Oryza sativa GEP – Probable glutamyl endopeptidase, chloroplastic [Q10MJ1]

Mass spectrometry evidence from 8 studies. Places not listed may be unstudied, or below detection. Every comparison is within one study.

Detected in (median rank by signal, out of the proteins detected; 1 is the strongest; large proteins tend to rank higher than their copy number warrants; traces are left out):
  leaf (Oryza sativa with Magnaporthe oryzae) | #260 of 2300 (1 study)
  leaf | #530 of 6200 (5 studies, 330 to 1200)
  seedling | #960 of 4200 (1 study)
  shoot | #1000 of 4300 (1 study)
  shoot (Oryza sativa with Rhizoctonia solani) | #1000 of 4300 (1 study)
  seed | #1600 of 6000 (1 study)
  anther | #960 of 1700 (1 study)

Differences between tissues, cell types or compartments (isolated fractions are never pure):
  seed vs leaf [Oryza sativa]: 1.8x lower (n=3)